Title: Trypanosoma brucei Tb927.1.1620 (ATP-dependent DEAD/H RNA helicase, putative)

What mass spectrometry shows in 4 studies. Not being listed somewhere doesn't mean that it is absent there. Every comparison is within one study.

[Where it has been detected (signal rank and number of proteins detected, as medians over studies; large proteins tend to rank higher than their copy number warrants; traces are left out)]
  cultured cells	rank 2100 of 3900 (2 studies, 2100 to 2200)
  bloodstream form	rank 2200 of 3900 (1 study)
  bloodstream-form parasites (Trypanosoma brucei brucei with Mus musculus)	rank 2800 of 5300 (1 study)